Title: G1U9R0 GST class-pi, Oryctolagus cuniculus

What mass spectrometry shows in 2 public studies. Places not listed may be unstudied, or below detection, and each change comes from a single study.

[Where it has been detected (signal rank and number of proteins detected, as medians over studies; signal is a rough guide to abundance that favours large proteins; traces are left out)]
* heart left ventricle	#150 of 4300 (1 study)
* liver	#500 of 1100 (1 study)
* liver (Oryctolagus cuniculus with Rabbit haemorrhagic disease virus)	#710 of 1200 (1 study)